**Pyruvate dehydrogenase E1 component subunit alpha (Tc00.1047053507831.70), Trypanosoma cruzi**

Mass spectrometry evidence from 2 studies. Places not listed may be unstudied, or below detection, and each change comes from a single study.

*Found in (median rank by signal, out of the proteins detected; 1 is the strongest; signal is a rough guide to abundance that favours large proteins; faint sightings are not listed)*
epimastigotes — rank 260 of 7500 (1 study)
amastigotes — rank 230 of 4700 (1 study)
cultured cells — rank 210 of 1900 (1 study)
trypomastigotes — rank 280 of 3400 (1 study)
cultured cells — rank 320 of 1900 (1 study)